# Mus musculus Apod, Apolipoprotein D

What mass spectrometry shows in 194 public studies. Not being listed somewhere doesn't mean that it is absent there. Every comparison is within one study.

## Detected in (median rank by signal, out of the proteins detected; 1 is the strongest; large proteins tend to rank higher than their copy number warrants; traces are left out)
• cerebrospinal fluid	rank 28 of 900 (8 studies, middle half 18 to 49)
• cochlea	rank 84 of 1300 (1 study)
• urine	rank 66 of 500 (8 studies, middle half 58 to 94)
• ascites	rank 150 of 1500 (2 studies, 87 to 210)
• sciatic nerve	rank 380 of 6400 (5 studies, 170 to 1300)
• blood serum	rank 100 of 350 (7 studies, 77 to 140)
• blood plasma (Mus musculus with Candida albicans)	rank 120 of 450 (1 study)
• synovial fluid	rank 240 of 2000 (1 study)
• blood plasma	rank 120 of 440 (19 studies, middle half 78 to 130)
• dorsal root ganglion	rank 600 of 8800 (2 studies, 530 to 660)
• cortex	rank 800 of 6700 (1 study)
• feces (microbial community with Mus musculus)	rank 310 of 750 (1 study)
• spinal cord	rank 700 of 3500 (3 studies, 650 to 750)
• cerebellum	rank 1200 of 6600 (3 studies, 1200 to 3400)
• adipose tissue	rank 1300 of 6500 (1 study)
• cecal contents (microbial community with Mus musculus)	rank 750 of 1800 (1 study)
• subcutaneous white adipose tissue	rank 1500 of 6100 (3 studies, 1100 to 1900)
• bronchoalveolar lavage fluid	rank 690 of 1300 (2 studies, 550 to 830)
• astrocytes	rank 1600 of 6200 (1 study)
• peripheral nerve	rank 1100 of 2900 (1 study)
• tendon	rank 1000 of 2300 (1 study)
• gonadal adipose tissue	rank 1800 of 6400 (1 study)
• flexor digitorum brevis muscle	rank 1100 of 1700 (1 study)
• gastrocnemius muscle	rank 1800 of 4700 (2 studies, 1600 to 2000)
• circle of Willis	rank 1700 of 4000 (1 study)
• epididymal white adipose tissue	rank 2100 of 5500 (4 studies, 1400 to 2900)
• paw skin	rank 2400 of 6900 (2 studies, 1800 to 3000)
• lung	rank 2600 of 6600 (8 studies, middle half 2000 to 3100)
• brain	rank 2600 of 6600 (17 studies, middle half 1900 to 3200)
• skin	rank 1600 of 2600 (1 study)
• saliva	rank 1700 of 2700 (1 study)
• hypothalamus	rank 2600 of 6300 (3 studies, 2300 to 4000)
• brown adipose tissue	rank 2500 of 5600 (4 studies, 1400 to 2900)
• ventral tegmental area	rank 1900 of 3200 (1 study)
• olfactory bulb	rank 2400 of 4800 (2 studies, 1300 to 3400)
• skeletal muscle	rank 2200 of 3600 (1 study)
• hippocampus	rank 2700 of 5500 (13 studies, middle half 2200 to 3100)
• heart	rank 2600 of 4700 (10 studies, middle half 2000 to 2800)
• subcutaneous adipose tissue	rank 3000 of 6200 (2 studies, 460 to 5500)
• cerebral cortex	rank 3100 of 6700 (4 studies, 1500 to 5400)
• striatum	rank 3000 of 6100 (6 studies, 480 to 3300)
• right ventricle	rank 2800 of 4900 (1 study)
• soleus muscle	rank 2400 of 3800 (2 studies, 1400 to 3400)
• prefrontal cortex	rank 3000 of 5500 (2 studies, 2800 to 3200)
• sperm	rank 2500 of 3800 (2 studies, 1700 to 3200)
• microglia	rank 3600 of 8000 (2 studies)
• thalamus	rank 3800 of 8800 (1 study)
• visceral adipose tissue	rank 3300 of 6300 (2 studies, 860 to 5800)
• left ventricle	rank 3000 of 4900 (4 studies, 2800 to 3400)
• forebrain	rank 3800 of 7600 (1 study)
• right atrium	rank 3300 of 5500 (1 study)
• nucleus pulposus	rank 2900 of 4300 (1 study)
• skin fibroblasts	rank 3300 of 5400 (1 study)
• cortical GFP-negative cells	rank 3100 of 4700 (1 study)
• left atrium	rank 3500 of 5500 (1 study)
• liver	rank 3800 of 6000 (21 studies, middle half 3300 to 4000)
• kidney	rank 3900 of 5900 (3 studies, 2300 to 4000)
• hippocampal graft (Homo sapiens with Mus musculus)	rank 4700 of 7600 (1 study)
• cortical astrocytes	rank 4500 of 6500 (1 study)
• jejunum	rank 4900 of 7600 (2 studies, 3300 to 6600)
• ovary	rank 5000 of 7900 (1 study)
• gonadal white adipocytes	rank 5200 of 7600 (1 study)
• colon	rank 5400 of 8200 (2 studies, 5100 to 5700)
• mammary xenograft tumor (Homo sapiens with Mus musculus)	rank 5400 of 8100 (1 study)

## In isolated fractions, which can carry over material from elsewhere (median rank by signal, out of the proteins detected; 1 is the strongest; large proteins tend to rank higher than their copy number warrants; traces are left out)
• blood serum, LDL	rank 16 of 400 (1 study)
• blood serum, HDL	rank 24 of 610 (1 study)
• blood serum, VLDL	rank 41 of 960 (1 study)
• 3T3-J2 fibroblasts, culture medium	rank 84 of 1100 (1 study)
• blood serum, chylomicrons	rank 61 of 320 (1 study)
• blood serum, glycoprotein enrichment	rank 110 of 600 (1 study)
• blood serum, depleted of abundant proteins	rank 130 of 680 (4 studies, 20 to 370)
• Melan-a cells, culture medium	rank 190 of 850 (1 study)
• brain and spinal cord, myelin	rank 520 of 4400 (1 study)
• brain endothelial cells, extracellular vesicles	rank 770 of 4900 (1 study)
• astrocytes, culture medium	rank 740 of 3400 (1 study)
• brain, extracellular vesicles	rank 770 of 3700 (1 study)
• gonadal white adipocytes, culture medium	rank 1700 of 6900 (1 study)
• brain microvessels, microvascular fragments	rank 2600 of 9100 (1 study)

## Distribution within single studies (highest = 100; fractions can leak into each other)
• brain 100, liver 43, kidney 29
• subcutaneous white adipose tissue 100, gonadal adipose tissue 77, skeletal muscle 73, brain 59, down to small intestine 24
• sciatic nerve 100, dorsal root ganglion 61, dorsal spinal cord 34, paw skin 14

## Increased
• Candida albicans infection vs naive, in wild-type mice — blood plasma of C57BL/6J wild-type mice — 1.7-fold (n=6)
• yeast infection (72 h) vs naive, in wild-type mice — blood plasma of 8-week-old C57BL/6J wild-type mice — 1.7-fold (n=6)
• Apoa5 knockout vs wild type — VLDL isolated by ultracentrifugation from pooled blood plasma of fasted C57BL/6 mice — 2.8-fold (n=4)
• malaria-associated ARDS at 7 days post-infection vs uninfected control — serum of adult male DBA/2 mice — 1.5-fold (n=4)
• malaria-associated ARDS at 9 days post-infection vs uninfected control — serum of adult male DBA/2 mice — 2.9-fold (n=4)
• malaria-associated ARDS at 9 days post-infection vs uninfected control — DTT/ACN-treated serum of adult male DBA/2 mice — 3-fold (n=4)
• malaria-associated ARDS at 9 days post-infection vs uninfected control — TCA/acetone-precipitated serum of adult male DBA/2 mice — 2-fold (n=4)
• adenine-induced chronic kidney disease vs control diet, both vehicle-treated — tibial bone marrow of adult male C57BL/6JCrl mice — 1.9-fold (n=5)
• 4 weeks vs 1 week of age — brain of C57BL/6J mice — 5.5-fold (n=9)
• LPS (48 h) vs unchallenged, mannose receptor knockout mice — bronchoalveolar lavage fluid of mice — 2.2-fold
• A30P alpha-synuclein transgenic vs wild type, at 18 months of age — cerebrospinal fluid of mice — 4.5-fold (n=6)
• 18 months vs 3 months of age, A30P transgenic — cerebrospinal fluid of mice — 4.1-fold (n=6)
• pilocarpine-induced status epilepticus vs mock treatment, both 24 h after, diazepam given to both — hippocampus of adult male C57BL/6N mice — 2.2-fold (n=4)
• wild-type Citrobacter rodentium infection vs uninfected — intestinal epithelial cells isolated from the colon of mice — 1.6-fold (n=2)
• advanced NASH (fibrotic) vs normal — liver of mice — 1.8-fold (n=8)
• bleomycin (21 days) vs PBS, in wild type — lung of adult C57BL/6J mice — 1.7-fold (n=3)
• APP NL-G-F knock-in vs wild type, 12 months old — CD11b-positive microglia isolated from cerebrum of mice — 2.8-fold (n=3)
• cerulein-induced acute pancreatitis vs sham — pancreas of mice — 3.1-fold (n=6)
• Pkp2 conditional knockout vs control — right ventricle of mice — 1.3-fold (n=5)
• spared nerve injury vs sham surgery, 14 days after — sciatic nerve of 4-week-old female mice — 2.5-fold (n=5)
• spared nerve injury vs sham surgery, 14 days after — sciatic nerve of 4-week-old male mice — 2.6-fold (n=6)
• old vs young — back skin of mice — 2.6-fold (n=4)

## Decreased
• low-quality vs standard-quality feeder layer, medium at 6 h — conditioned medium of lethally irradiated mouse 3T3-J2 fibroblast feeder cells — 13-fold (n=3)
• low-quality vs standard-quality feeder layer, medium at 16 h — conditioned medium of lethally irradiated mouse 3T3-J2 fibroblast feeder cells — 3.1-fold (n=3)
• 12 days after Trypanosoma brucei brucei infection vs before infection, in control Black mice — blood plasma of C57BL/6 (Black) mice — 1.8-fold (n=3)
• 1 µM angiotensin II vs control — small extracellular vesicles from mouse brain endothelial cells — 3.1-fold (n=3)
• neonatal vs normal-hearing adult — cochleae of male BALB/c mice vs cochleae of adult male BALB/c mice — 52-fold (n=3)
• medium from Atg7 knockout adipocytes vs medium from wild type adipocytes, both on high-fat diet — medium conditioned for 24 h by gonadal white adipose tissue adipocytes from high-fat-diet-fed mice — 2.1-fold (n=4)
• hepatocyte Tsc1 knockout vs wild type — livers of adult female mice after 24 h fasting — 1.4-fold (n=4)
• hepatocyte Tsc1 knockout with RagA GTP vs wild type — livers of adult female mice after 24 h fasting — 1.7-fold (n=4)
• Adh5 knockout vs wild type, both bleomycin-treated — lung of adult C57BL/6J mice — 1.5-fold (n=3)

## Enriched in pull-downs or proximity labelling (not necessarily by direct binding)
• LysoTag (L+) lysosome IP vs control (L-) IP — lysosome immunoprecipitates from liver of adult mice — 88-fold (n=3)

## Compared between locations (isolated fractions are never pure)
• dorsal spinal cord vs dorsal root ganglia — Mus musculus — 1.8-fold lower (n=6)
• kidney vs brain — Mus musculus — 3.5-fold lower (n=2)
• kidney vs brain — Mus musculus — 2.6-fold lower (n=2)
• liver vs brain — Mus musculus — 2.3-fold lower (n=2)